aralar1, Aralar1, isoform F, Drosophila melanogaster [A0A0B4KHW3]

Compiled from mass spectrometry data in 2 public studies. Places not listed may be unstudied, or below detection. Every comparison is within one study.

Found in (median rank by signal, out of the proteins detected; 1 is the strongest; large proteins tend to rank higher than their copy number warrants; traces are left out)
* female reproductive tract; no. 220 of 1700 (1 study)

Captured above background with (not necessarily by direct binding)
* ER BirA*G3-ER vs cytosolic V5-TurboID labeling — NeutrAvidin pull-downs of biotinylated proteins from fat body of Drosophila melanogaster larvae 6 h after wing imaginal disc ablation — 2.1-fold (n=3)
* Golgi Mgat2-TurboID vs cytosolic V5-TurboID labeling — NeutrAvidin pull-downs of biotinylated proteins from fat body of Drosophila melanogaster larvae 0 h after wing imaginal disc ablation — 2.3-fold (n=3)